Proteins co-purifying with the FLAG-tagged nested-gene product Chr1_116115 in Synechocystis sp. PCC 6803

Chr1_116115 is a small protein encoded by a nested gene, a coding sequence lying inside another gene, found in Synechocystis sp. PCC 6803 by ribosome profiling and proteomics. It was expressed with a triple FLAG tag from a rhamnose-inducible plasmid in wild-type cells and pulled down from detergent-solubilised lysates with anti-FLAG beads. The pull-downs were compared with pull-downs of FLAG-tagged superfolder GFP, which controls for proteins that bind the beads or the tag.

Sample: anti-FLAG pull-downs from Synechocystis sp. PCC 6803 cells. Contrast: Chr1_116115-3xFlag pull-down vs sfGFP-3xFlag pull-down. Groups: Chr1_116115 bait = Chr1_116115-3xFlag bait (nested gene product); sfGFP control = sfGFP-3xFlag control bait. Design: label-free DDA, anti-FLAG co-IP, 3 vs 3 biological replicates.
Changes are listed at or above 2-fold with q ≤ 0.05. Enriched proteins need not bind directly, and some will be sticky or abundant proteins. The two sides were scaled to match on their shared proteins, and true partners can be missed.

Of 266 proteins compared, 4 were enriched.

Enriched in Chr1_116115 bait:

| Gene or accession | Description | Fold | Same direction in |
| --- | --- | --- | --- |
| chr1_116115FLAG | chr1_116115 3xFLAG fusion of nested protein associated with slr0489 [2622596 - 2622937] | 42-fold | 3/3 |
| atpF | ATP synthase subunit b | 22-fold | 3/3 |

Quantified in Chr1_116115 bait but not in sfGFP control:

| Gene | Name | Replicates detected |
| --- | --- | --- |
| sll7086 | Uncharacterized protein | 3/3 |
| slr0489 | Slr0489 protein | 3/3 |

Besides the tagged bait, Slr0489 is detected in the Chr1_116115 pull-down but not in the control, pointing to an association between the two proteins. Slr2018 and the ATP synthase b subunit AtpF are also strongly enriched.